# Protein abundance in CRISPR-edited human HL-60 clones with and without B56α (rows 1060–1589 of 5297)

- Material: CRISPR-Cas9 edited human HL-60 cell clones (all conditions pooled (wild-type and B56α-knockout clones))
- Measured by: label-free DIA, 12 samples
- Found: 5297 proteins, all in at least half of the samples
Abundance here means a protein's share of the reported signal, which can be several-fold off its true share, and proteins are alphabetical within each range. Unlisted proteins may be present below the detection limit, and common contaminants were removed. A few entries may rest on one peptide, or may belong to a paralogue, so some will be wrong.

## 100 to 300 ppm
ATP-binding cassette sub-family F member 3 (ABCF3); Putative protein-lysine deacylase ABHD14B (ABHD14B); Arf-GAP with coiled-coil, ANK repeat and PH domain-containing protein 2 (ACAP2); ADP-ribosylhydrolase ARH3 (ADPRS); Protein ELYS (AHCTF1); Aminoacyl tRNA synthase complex-interacting multifunctional protein 2 (AIMP2); Aflatoxin B1 aldehyde reductase member 2 (AKR7A2); Anaphase-promoting complex subunit 1 (ANAPC1); Annexin A3 (ANXA3).
AP-1 complex subunit gamma-1 (AP1G1); AP-1 complex subunit gamma-like 2 (AP1G2); DCC-interacting protein 13-alpha (APPL1); Rho GTPase-activating protein 1 (ARHGAP1); Actin-related protein 2/3 complex subunit 5 (ARPC5); Bifunctional purine biosynthesis protein ATIC (ATIC); Endoplasmic reticulum transmembrane helix translocase (ATP13A1); Brain acid soluble protein 1 (BASP1); D-beta-hydroxybutyrate dehydrogenase, mitochondrial (BDH1).
Dual E2 ubiquitin-conjugating enzyme/E3 ubiquitin-protein ligase BIRC6 (BIRC6); Splicing factor C9orf78 (C9orf78); Calcium-regulated heat-stable protein 1 (CARHSP1); Chromobox protein homolog 1 (CBX1); Coiled-coil domain-containing protein 22 (CCDC22); Coiled-coil domain-containing protein 86 (CCDC86); Charged multivesicular body protein 4a (CHMP4A); Charged multivesicular body protein 4b (CHMP4B); Probable cytosolic iron-sulfur protein assembly protein CIAO1 (CIAO1).
Cap-specific mRNA (nucleoside-2'-O-)-methyltransferase 1 (CMTR1); 2',3'-cyclic-nucleotide 3'-phosphodiesterase (CNP); Oxygen-dependent coproporphyrinogen-III oxidase, mitochondrial (CPOX); Cleavage stimulation factor subunit 3 (CSTF3); C-terminal-binding protein 1 (CTBP1); DDB1- and CUL4-associated factor 13 (DCAF13); Differentially expressed in FDCP 6 homolog (DEF6); Dihydrofolate reductase (DHFR); Dehydrogenase/reductase SDR family member 7 (DHRS7).
Early endosome antigen 1 (EEA1); EH domain-containing protein 1 (EHD1); Eukaryotic translation initiation factor 4B (EIF4B); Emerin (EMD); Erlin-1 (ERLIN1); ESF1 homolog (ESF1); Persulfide dioxygenase ETHE1, mitochondrial (ETHE1); Exocyst complex component 3 (EXOC3); Exosome complex component RRP46 (EXOSC5).
Glyceraldehyde-3-phosphate dehydrogenase, testis-specific (GAPDHS); Golgi-specific brefeldin A-resistance guanine nucleotide exchange factor 1 (GBF1); Glutamate--cysteine ligase catalytic subunit (GCLC); GDP-L-fucose synthase (GFUS); Mannose-1-phosphate guanylyltransferase catalytic subunit beta (GMPPB); Golgin subfamily B member 1 (GOLGB1); Gelsolin (GSN); Eukaryotic peptide chain release factor GTP-binding subunit ERF3A (GSPT1); General transcription factor 3C polypeptide 4 (GTF3C4).
Hepatoma-derived growth factor (HDGF); Vigilin (HDLBP); Beta-hexosaminidase subunit alpha (HEXA); Protein HEXIM1 (HEXIM1); Protein HGH1 homolog (HGH1); Heterogeneous nuclear ribonucleoprotein L (HNRNPL); Very-long-chain 3-oxoacyl-CoA reductase (HSD17B12); Heat shock protein HSP 90-alpha A2 (HSP90AA2P); Heat shock 70 kDa protein 14 (HSPA14).
Heat shock 70 kDa protein 1A (HSPA1A/HSPA1B); Intercellular adhesion molecule 3 (ICAM3); Inositol monophosphatase 1 (IMPA1); Interferon regulatory factor 2-binding protein 1 (IRF2BP1); BTB/POZ domain-containing protein KCTD12 (KCTD12); Importin subunit alpha-7 (KPNA6); Protein KRI1 homolog (KRI1); KRR1 small subunit processome component homolog (KRR1); Endoribonuclease LACTB2 (LACTB2).
Ragulator complex protein LAMTOR1 (LAMTOR1); Lysophosphatidylcholine acyltransferase 2 (LPCAT2); m-AAA protease-interacting protein 1, mitochondrial (MAIP1); Dual specificity mitogen-activated protein kinase kinase 2 (MAP2K2); Large ribosomal subunit protein uL1m (MRPL1); Large ribosomal subunit protein bL19m (MRPL19); Large ribosomal subunit protein uL24m (MRPL24); Large ribosomal subunit protein mL44 (MRPL44); Large ribosomal subunit protein mL45 (MRPL45).
Large ribosomal subunit protein bL9m (MRPL9); Small ribosomal subunit protein uS2m (MRPS2); Small ribosomal subunit protein mS27 (MRPS27); Small ribosomal subunit protein mS31 (MRPS31); Unconventional myosin-If (MYO1F); Unconventional myosin-Ig (MYO1G); Cytoplasmic protein NCK2 (NCK2); Protein NipSnap homolog 1 (NIPSNAP1); Neurolysin, mitochondrial (NLN).
NACHT, LRR and PYD domains-containing protein 13 (NLRP13); 60S ribosomal export protein NMD3 (NMD3); Nuclear protein localization protein 4 homolog (NPLOC4); Cancer-related nucleoside-triphosphatase (NTPCR); NudC domain-containing protein 3 (NUDCD3); Nuclear pore complex protein Nup88 (NUP88); OCIA domain-containing protein 1 (OCIAD1); Protein pelota homolog (PELO); Prefoldin subunit 4 (PFDN4).
Membrane-associated progesterone receptor component 2 (PGRMC2); Multifunctional procollagen lysine hydroxylase and glycosyltransferase LH3 (PLOD3); Serine/threonine-protein phosphatase 4 catalytic subunit (PPP4C); Peroxiredoxin-5, mitochondrial (PRDX5); Pre-mRNA-splicing factor 38A (PRPF38A); 26S proteasome regulatory subunit 4 (PSMC1); Phosphoserine phosphatase (PSPH); Dihydropteridine reductase (QDPR); Ras-related protein Rab-44 (RAB44).
RNA-binding protein 15 (RBM15); RalBP1-associated Eps domain-containing protein 1 (REPS1); RNA exonuclease 4 (REXO4); Rhox homeobox family member 2B (RHOXF2B/RHOXF2); Telomere-associated protein RIF1 (RIF1); E3 ubiquitin-protein ligase BRE1A (RNF20); Large ribosomal subunit protein eL24 (RPL24); Small ribosomal subunit protein uS14 (RPS29); Ribosomal RNA processing protein 1 homolog A (RRP1).
Protein S100-A6 (S100A6); Ribosome maturation protein SBDS (SBDS); Protein transport protein Sec24D (SEC24D); Neutral amino acid transporter B(0) (SLC1A5); Equilibrative nucleobase transporter 1 (SLC43A3); High affinity cationic amino acid transporter 1 (SLC7A1); Synaptosomal-associated protein 29 (SNAP29); Sulfide:quinone oxidoreductase, mitochondrial (SQOR); SRSF protein kinase 1 (SRPK1).
Translocon-associated protein subunit alpha (SSR1); Translocon-associated protein subunit gamma (SSR3); STAM-binding protein (STAMBP); Synapse-associated protein 1 (SYAP1); TGF-beta-activated kinase 1 and MAP3K7-binding protein 1 (TAB1); Transcription elongation factor A protein 1 (TCEA1); Testis-expressed protein 10 (TEX10); Tuftelin-interacting protein 11 (TFIP11); Mitochondrial import inner membrane translocase subunit Tim8 B (TIMM8B).
Thymidine kinase, cytosolic (TK1); Calcium load-activated calcium channel (TMCO1); Dolichyl-diphosphooligosaccharide--protein glycosyltransferase subunit TMEM258 (TMEM258); Tripeptidyl-peptidase 1 (TPP1); Tetratricopeptide repeat protein 4 (TTC4); Thioredoxin (TXN); Ubiquitin-conjugating enzyme E2 variant 2 (UBE2V2); Ubiquitin-like protein 5 (UBL5); Ubiquilin-2 (UBQLN2).
Putative E3 ubiquitin-protein ligase UBR7 (UBR7); Ubiquitin-fold modifier 1 (UFM1); Non-selective voltage-gated ion channel VDAC2 (VDAC2); Vacuolar protein sorting-associated protein 11 homolog (VPS11); Vacuolar protein-sorting-associated protein 25 (VPS25); Vacuolar protein sorting-associated protein 4A (VPS4A); WD repeat-containing protein 70 (WDR70); WD repeat-containing protein 75 (WDR75); Methylosome protein WDR77 (WDR77).
Tyrosine--tRNA ligase, mitochondrial (YARS2); Threonylcarbamoyl-AMP synthase (YRDC); YTH domain-containing family protein 2 (YTHDF2).

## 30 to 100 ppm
Angio-associated migratory cell protein (AAMP); Protein AATF (AATF); ATP-binding cassette sub-family D member 3 (ABCD3); Activator of basal transcription 1 (ABT1); Acetyl-CoA acetyltransferase, cytosolic (ACAT2); ATP-citrate synthase (ACLY); Alpha-centractin (ACTR1A); Adipose-secreted signaling protein (ADISSP); Acylglycerol kinase, mitochondrial (AGK); Adenylate kinase 4, mitochondrial (AK4); A-kinase anchor protein 8 (AKAP8); Succinate-semialdehyde dehydrogenase, mitochondrial (ALDH5A1); Serine/threonine-protein phosphatase 6 regulatory ankyrin repeat subunit A (ANKRD28); Annexin A6 (ANXA6); AP-3 complex subunit mu-1 (AP3M1); Adipocyte plasma membrane-associated protein (APMAP); ADP-ribosylation factor 6 (ARF6); ADP-ribosylation factor GTPase-activating protein 3 (ARFGAP3); Brefeldin A-inhibited guanine nucleotide-exchange protein 1 (ARFGEF1); Arginine and glutamate-rich protein 1 (ARGLU1); AT-rich interactive domain-containing protein 3A (ARID3A); Armadillo repeat-containing protein 6 (ARMC6); Actin-related protein 2/3 complex subunit 1A (ARPC1A); Asparagine synthetase [glutamine-hydrolyzing] (ASNS); Copper transport protein ATOX1 (ATOX1); ATP synthase F(0) complex subunit k, mitochondrial (ATP5MK); V-type proton ATPase subunit d 1 (ATP6V0D1); V-type proton ATPase subunit H (ATP6V1H).
BRCA2 and CDKN1A-interacting protein (BCCIP); BH3-interacting domain death agonist (BID); Biorientation of chromosomes in cell division protein 1-like 1 (BOD1L1); Bromodomain-containing protein 1 (BRD1); Transcription factor BTF3 (BTF3); Carbonic anhydrase 2 (CA2); Cullin-associated NEDD8-dissociated protein 1 (CAND1); Macrophage-capping protein (CAPG); Calpain small subunit 1 (CAPNS1); Core-binding factor subunit beta (CBFB); E3 ubiquitin-protein ligase CBL (CBL); Chromobox protein homolog 5 (CBX5); Coiled-coil domain-containing protein 12 (CCDC12); Coiled-coil domain-containing protein 6 (CCDC6); T-complex protein 1 subunit eta (CCT7); CD2 antigen cytoplasmic tail-binding protein 2 (CD2BP2); CD81 antigen (CD81); Cell division cycle protein 20 homolog (CDC20); Cell division control protein 45 homolog (CDC45); Cyclin-dependent kinase 1 (CDK1); Cyclin-dependent kinase 6 (CDK6); CDKN2A-interacting protein (CDKN2AIP); Centromere protein F (CENPF); Choline/ethanolaminephosphotransferase 1 (CEPT1); CGG triplet repeat-binding protein 1 (CGGBP1); Cytosolic iron-sulfur assembly component 2B (CIAO2B); CDGSH iron-sulfur domain-containing protein 1 (CISD1); CDGSH iron-sulfur domain-containing protein 2 (CISD2).
Cyclin-dependent kinases regulatory subunit 2 (CKS2); Calponin-2 (CNN2); Coilin (COIL); Coronin-1B (CORO1B); Cytochrome c oxidase assembly protein COX20, mitochondrial (COX20); Cytochrome c oxidase subunit 7C, mitochondrial (COX7C); Carnitine O-palmitoyltransferase 2, mitochondrial (CPT2); Protein CREG1 (CREG1); Cullin-2 (CUL2); Cullin-4A (CUL4A); Copper homeostasis protein cutC homolog (CUTC); Pre-mRNA-splicing factor CWC22 homolog (CWC22); CWF19-like protein 1 (CWF19L1); Cytochrome b5 type B (CYB5B); CYFIP-related Rac1 interactor B (CYRIB); CXXC motif containing zinc binding protein (CZIB); DCN1-like protein 5 (DCUN1D5); N(G),N(G)-dimethylarginine dimethylaminohydrolase 1 (DDAH1); ATP-dependent RNA helicase DDX1 (DDX1); Probable ATP-dependent RNA helicase DDX10 (DDX10); Probable ATP-dependent RNA helicase DDX20 (DDX20); ATP-dependent RNA helicase DDX51 (DDX51); ATP-dependent RNA helicase DDX55 (DDX55); Microprocessor complex subunit DGCR8 (DGCR8); 7-dehydrocholesterol reductase (DHCR7); ATP-dependent RNA helicase DHX8 (DHX8); Protein diaphanous homolog 2 (DIAPH2); H/ACA ribonucleoprotein complex subunit DKC1 (DKC1).
Aspartyl aminopeptidase (DNPEP); Deoxyhypusine hydroxylase (DOHH); Protein dpy-30 homolog (DPY30); Dihydropyrimidinase-related protein 2 (DPYSL2); Dr1-associated corepressor (DRAP1); Developmentally-regulated GTP-binding protein 2 (DRG2); Destrin (DSTN); Dynein light chain 1, cytoplasmic (DYNLL1); Enhancer of mRNA-decapping protein 3 (EDC3); 116 kDa U5 small nuclear ribonucleoprotein component (EFTUD2); EH domain-containing protein 4 (EHD4); Probable RNA-binding protein EIF1AD (EIF1AD); Translation initiation factor eIF2B subunit alpha (EIF2B1); Eukaryotic translation initiation factor 3 subunit A (EIF3A); Eukaryotic translation initiation factor 3 subunit M (EIF3M); ETS-related transcription factor Elf-1 (ELF1); Engulfment and cell motility protein 1 (ELMO1); Echinoderm microtubule-associated protein-like 2 (EML2); Transcription and mRNA export factor ENY2 (ENY2); Histone acetyltransferase p300 (EP300); Eukaryotic peptide chain release factor subunit 1 (ETF1); Electron transfer flavoprotein subunit alpha, mitochondrial (ETFA); Transcription factor ETV6 (ETV6); Exocyst complex component 2 (EXOC2); Protein FAM114A2 (FAM114A2); Protein FAM98A (FAM98A); FH1/FH2 domain-containing protein 1 (FHOD1); Peptidyl-prolyl cis-trans isomerase FKBP2 (FKBP2).
Far upstream element-binding protein 1 (FUBP1); Glycine--tRNA ligase (GARS1); Ganglioside-induced differentiation-associated protein 2 (GDAP2); Rab GDP dissociation inhibitor alpha (GDI1); Gem-associated protein 4 (GEMIN4); Growth hormone-inducible transmembrane protein (GHITM); Glutaredoxin-related protein 5, mitochondrial (GLRX5); Glutamate dehydrogenase 1, mitochondrial (GLUD1); Glia maturation factor beta (GMFB); Guanine nucleotide-binding protein G(i) subunit alpha-1 (GNAI1); Golgin subfamily A member 3 (GOLGA3); Glycerol-3-phosphate dehydrogenase 1-like protein (GPD1L); Glucose-6-phosphate isomerase (GPI); COP9 signalosome complex subunit 1 (GPS1); Glutathione synthetase (GSS); Histidine--tRNA ligase, mitochondrial (HARS2); 3-hydroxyisobutyrate dehydrogenase, mitochondrial (HIBADH); High mobility group protein HMG-I/HMG-Y (HMGA1); Histone PARylation factor 1 (HPF1); Estradiol 17-beta-dehydrogenase 11 (HSD17B11); Hsp70-binding protein 1 (HSPBP1); 17S U2 SnRNP complex component HTATSF1 (HTATSF1); Immunoglobulin-binding protein 1 (IGBP1); U3 small nucleolar ribonucleoprotein protein IMP3 (IMP3); U3 small nucleolar ribonucleoprotein protein IMP4 (IMP4); Phosphatidylinositol 3,4,5-trisphosphate 5-phosphatase 1 (INPP5D); IST1 homolog (IST1); Integrin alpha-5 (ITGA5).
Jupiter microtubule associated homolog 1 (JPT1); Kinesin-like protein KIFC1 (KIFC1); Keratin, type I cytoskeletal 18 (KRT18); Kynurenine--oxoglutarate transaminase 3 (KYAT3); Ragulator complex protein LAMTOR2 (LAMTOR2); La-related protein 4B (LARP4B); Leucine--tRNA ligase, cytoplasmic (LARS1); Leucine--tRNA ligase, mitochondrial (LARS2); Leucyl-cystinyl aminopeptidase (LNPEP); Leucine-rich repeat and calponin homology domain-containing protein 4 (LRCH4); Alpha-2-macroglobulin receptor-associated protein (LRPAP1); Large subunit GTPase 1 homolog (LSG1); Protein LSM12 (LSM12); Protein LSM14 homolog A (LSM14A); U6 snRNA-associated Sm-like protein LSm2 (LSM2); U6 snRNA-associated Sm-like protein LSm7 (LSM7); Acyl-protein thioesterase 2 (LYPLA2); Mitotic spindle assembly checkpoint protein MAD2A (MAD2L1); Protein mago nashi homolog 2 (MAGOHB); Microtubule-associated protein 1S (MAP1S); Mitogen-activated protein kinase 1 (MAPK1); Methionine--tRNA ligase, mitochondrial (MARS2); Megakaryocyte-associated tyrosine-protein kinase (MATK); Methyl-CpG-binding domain protein 3 (MBD3); LRP chaperone MESD (MESD); N(6)-adenosine-methyltransferase catalytic subunit METTL3 (METTL3); Alpha-1,6-mannosyl-glycoprotein 2-beta-N-acetylglucosaminyltransferase (MGAT2); Large ribosomal subunit protein uL13m (MRPL13).
Large ribosomal subunit protein uL16m (MRPL16); Large ribosomal subunit protein uL18m (MRPL18); Large ribosomal subunit protein bL27m (MRPL27); Large ribosomal subunit protein uL3m (MRPL3); Large ribosomal subunit protein mL38 (MRPL38); Large ribosomal subunit protein mL41 (MRPL41); Large ribosomal subunit protein mL46 (MRPL46); Large ribosomal subunit protein mL62 (MRPL58); Large ribosomal subunit protein mL66 (MRPS18A); Small ribosomal subunit protein mS35 (MRPS35); Small ribosomal subunit protein uS9m (MRPS9); DNA mismatch repair protein Msh2 (MSH2); Metaxin-2 (MTX2); Myosin-10 (MYH10); Myosin-11 (MYH11); RNA cytidine acetyltransferase (NAT10); Condensin-2 complex subunit G2 (NCAPG2); Kinetochore protein NDC80 homolog (NDC80); NADH dehydrogenase [ubiquinone] 1 alpha subcomplex subunit 12 (NDUFA12); Acyl carrier protein, mitochondrial (NDUFAB1); NADH dehydrogenase [ubiquinone] 1 beta subcomplex subunit 5, mitochondrial (NDUFB5); NADH dehydrogenase [ubiquinone] iron-sulfur protein 5 (NDUFS5); NADH dehydrogenase [ubiquinone] iron-sulfur protein 7, mitochondrial (NDUFS7); NADH dehydrogenase [ubiquinone] iron-sulfur protein 8, mitochondrial (NDUFS8); Neudesin (NENF); Nipped-B-like protein (NIPBL); Protein NipSnap homolog 3A (NIPSNAP3A); NPC intracellular cholesterol transporter 2 (NPC2).
Ribosome biogenesis protein NSA2 homolog (NSA2); Cytosolic Fe-S cluster assembly factor NUBP2 (NUBP2); NudC domain-containing protein 2 (NUDCD2); Diphosphoinositol polyphosphate phosphohydrolase 1 (NUDT3); Nucleoporin Nup37 (NUP37); Nucleoporin Nup43 (NUP43); Nuclear RNA export factor 1 (NXF1); NTF2-related export protein 2 (NXT2); OCIA domain-containing protein 2 (OCIAD2); Alpha-1-acid glycoprotein 2 (ORM2); Osteoclast-stimulating factor 1 (OSTF1); p21-activated protein kinase-interacting protein 1 (PAK1IP1); Protein PAXX (PAXX); Programmed cell death protein 2-like (PDCD2L); Programmed cell death protein 5 (PDCD5); Phosducin-like protein 3 (PDCL3); Pyruvate dehydrogenase E1 component subunit alpha, testis-specific form, mitochondrial (PDHA2); Sister chromatid cohesion protein PDS5 homolog B (PDS5B); Peflin (PEF1); Prefoldin subunit 5 (PFDN5); Serine/threonine-protein phosphatase PGAM5, mitochondrial (PGAM5); Membrane-associated progesterone receptor component 1 (PGRMC1); Phosphatidylinositol 3-kinase catalytic subunit type 3 (PIK3C3); Phosphoinositide 3-kinase regulatory subunit 4 (PIK3R4); Cytosolic phospholipase A2 (PLA2G4A); Phospholipase A-2-activating protein (PLAA); 1-phosphatidylinositol 4,5-bisphosphate phosphodiesterase gamma-1 (PLCG1); 1-phosphatidylinositol 4,5-bisphosphate phosphodiesterase gamma-2 (PLCG2).
Phosphomannomutase 2 (PMM2); Phosphomevalonate kinase (PMVK); RNA-binding protein PNO1 (PNO1); Protein O-glucosyltransferase 1 (POGLUT1); DNA polymerase delta subunit 3 (POLD3); DNA polymerase epsilon catalytic subunit A (POLE); DNA polymerase epsilon subunit 3 (POLE3); DNA-directed RNA polymerases I and III subunit RPAC2 (POLR1D); DNA-directed RNA polymerase II subunit RPB3 (POLR2C); DNA-directed RNA polymerase II subunit RPB9 (POLR2I); DNA-directed RNA polymerase III subunit RPC3 (POLR3C); Ribonucleases P/MRP protein subunit POP1 (POP1); NADPH--cytochrome P450 reductase (POR); Peptidyl-prolyl cis-trans isomerase H (PPIH); Serine/threonine-protein phosphatase PP1-gamma catalytic subunit (PPP1CC); Serine/threonine-protein phosphatase 1 regulatory subunit 10 (PPP1R10); Nuclear inhibitor of protein phosphatase 1 (PPP1R8); Neurabin-2 (PPP1R9B); Serine/threonine-protein phosphatase 4 regulatory subunit 1 (PPP4R1); PML-RARA-regulated adapter molecule 1 (PRAM1); Lysosomal Pro-X carboxypeptidase (PRCP); Guanine nucleotide-exchange factor SEC12 (PREB); DNA primase small subunit (PRIM1); DNA primase large subunit (PRIM2); 5'-AMP-activated protein kinase catalytic subunit alpha-1 (PRKAA1); Ribose-phosphate pyrophosphokinase 2 (PRPS2); Proteasome subunit beta type-7 (PSMB7); 26S proteasome non-ATPase regulatory subunit 13 (PSMD13).
Prostaglandin E synthase 2 (PTGES2); Protein tyrosine phosphatase receptor type C-associated protein (PTPRCAP); Peptidyl-tRNA hydrolase 2, mitochondrial (PTRH2); KH domain-containing RNA-binding protein QKI (QKI); Ras-related protein Rab-10 (RAB10); Ras-related protein Rab-1B (RAB1B); Ras-related protein Rab-32 (RAB32); Ras-related protein Rab-8B (RAB8B); UV excision repair protein RAD23 homolog A (RAD23A); Ras-related protein Rap-1A (RAP1A); RAS protein activator like-3 (RASAL3); Retinoblastoma-binding protein 5 (RBBP5); Splicing factor 45 (RBM17); RNA-binding protein 25 (RBM25); RNA-binding protein 42 (RBM42); RNA-binding protein 8A (RBM8A); E3 ubiquitin-protein ligase RBX1 (RBX1); RNA 3'-terminal phosphate cyclase-like protein (RCL1); Regulator of hemoglobinization and erythroid cell expansion protein (RHEX); RNA ligase 1 (RLIG1); Large ribosomal subunit protein uL13 (RPL13A); Large ribosomal subunit protein uL29 (RPL35); Large ribosomal subunit protein eL43 (RPL37A); Ribonuclease P protein subunit p30 (RPP30); Ribosomal RNA-processing protein 7 homolog A (RRP7A); Ribosomal RNA-processing protein 8 (RRP8); Probable ribosome biogenesis protein RLP24 (RSL24D1); Protein S100-P (S100P).
Scaffold attachment factor B2 (SAFB2); Secretory carrier-associated membrane protein 2 (SCAMP2); Sec1 family domain-containing protein 1 (SCFD1); Protein transport protein Sec24B (SEC24B); Splicing factor 3B subunit 5 (SF3B5); Serine hydroxymethyltransferase, mitochondrial (SHMT2); Superkiller complex protein 3 (SKIC3); S-phase kinase-associated protein 1 (SKP1); Mitochondrial dicarboxylate carrier (SLC25A10); Solute carrier family 2, facilitated glucose transporter member 1 (SLC2A1); SLC35A4 upstream open reading frame protein (SLC35A4); Adenosine 3'-phospho 5'-phosphosulfate transporter 1 (SLC35B2); Solute carrier family 4 member 11 (SLC4A11); Kanadaptin (SLC4A1AP); Schlafen family member 11 (SLFN11); Ribosome biogenesis protein SLX9 homolog (SLX9); Mothers against decapentaplegic homolog 4 (SMAD4); SWI/SNF-related matrix-associated actin-dependent regulator of chromatin subfamily A member 2 (SMARCA2); Survival of motor neuron-related-splicing factor 30 (SMNDC1); Sorting nexin-5 (SNX5); Serine palmitoyltransferase 1 (SPTLC1); Steroid receptor RNA activator 1 (SRA1); Serglycin (SRGN); Serine/arginine-rich splicing factor 1 (SRSF1); Signal transducing adapter molecule 1 (STAM); Stathmin (STMN1); Dolichyl-diphosphooligosaccharide--protein glycosyltransferase subunit STT3A (STT3A); Syntaxin-7 (STX7).
Syntaxin-binding protein 3 (STXBP3); Polycomb protein SUZ12 (SUZ12); Synaptogyrin-2 (SYNGR2); Synaptophysin-like protein 1 (SYPL1); Transforming acidic coiled-coil-containing protein 3 (TACC3); Transgelin-2 (TAGLN2); Serine/threonine-protein kinase TAO3 (TAOK3); tRNA (guanosine(18)-2'-O)-methyltransferase TARBP1 (TARBP1); TBC1 domain family member 5 (TBC1D5); Telomeric repeat-binding factor 2-interacting protein 1 (TERF2IP); THO complex subunit 7 (THOC7); Mitochondrial import inner membrane translocase subunit Tim10 (TIMM10); Mitochondrial import inner membrane translocase subunit Tim8 A (TIMM8A); Mitochondrial import inner membrane translocase subunit Tim9 (TIMM9); Transmembrane 9 superfamily member 3 (TM9SF3); Transmembrane 9 superfamily member 4 (TM9SF4); Translation machinery-associated protein 16 (TMA16); Transmembrane protein 43 (TMEM43); Protein disulfide-isomerase TMX3 (TMX3); Targeting protein for Xklp2 (TPX2); Trafficking protein particle complex subunit 2-like protein (TRAPPC2L); Zinc finger protein RFP (TRIM27); Pachytene checkpoint protein 2 homolog (TRIP13); Telomerase RNA component interacting RNase (TRIR); tRNA (guanine(37)-N(1))-methyltransferase (TRMT5); Transformation/transcription domain-associated protein (TRRAP); Translocator protein (TSPO); Thiosulfate sulfurtransferase (TST).
Tetratricopeptide repeat protein 27 (TTC27); Tubulin alpha-1C chain (TUBA1C); Tubulin gamma-1 chain (TUBG1); Thioredoxin reductase 1, cytoplasmic (TXNRD1); UDP-N-acetylhexosamine pyrophosphorylase (UAP1); Ubiquitin-associated protein 2 (UBAP2); Ubiquitin-conjugating enzyme E2 S (UBE2S); Ubiquitin-conjugating enzyme E2 T (UBE2T); Ubiquitin-conjugating enzyme E2 Z (UBE2Z); Ubiquitin-like protein 4A (UBL4A); Ubiquilin-4 (UBQLN4); E3 ubiquitin-protein ligase UBR5 (UBR5); UBX domain-containing protein 7 (UBXN7); Uridine-cytidine kinase 2 (UCK2); Regulator of nonsense transcripts 2 (UPF2); Regulator of nonsense transcripts 3B (UPF3B); Cytochrome b-c1 complex subunit 6, mitochondrial (UQCRH); Ubiquitin carboxyl-terminal hydrolase 11 (USP11); Ubiquitin carboxyl-terminal hydrolase 9X (USP9X); Small subunit processome component 20 homolog (UTP20); U3 small nucleolar RNA-associated protein 25 homolog (UTP25); U3 small nucleolar RNA-associated protein 6 homolog (UTP6); Vesicle-associated membrane protein-associated protein B/C (VAPB); Wings apart-like protein homolog (WAPL); WD repeat-containing protein 26 (WDR26); pre-mRNA 3' end processing protein WDR33 (WDR33); WD repeat-containing protein 55 (WDR55); tRNA (34-2'-O)-methyltransferase regulator WDR6 (WDR6).
Exportin-4 (XPO4); YEATS domain-containing protein 2 (YEATS2); 14-3-3 protein beta/alpha (YWHAB); Zinc finger CCCH domain-containing protein 11A (ZC3H11A); Zinc finger CCCH domain-containing protein 7B (ZC3H7B); Zinc finger MYM-type protein 2 (ZMYM2); BUB3-interacting and GLEBS motif-containing protein ZNF207 (ZNF207); Zinc finger protein 280C (ZNF280C); Zinc finger protein 593 (ZNF593); Zyxin (ZYX).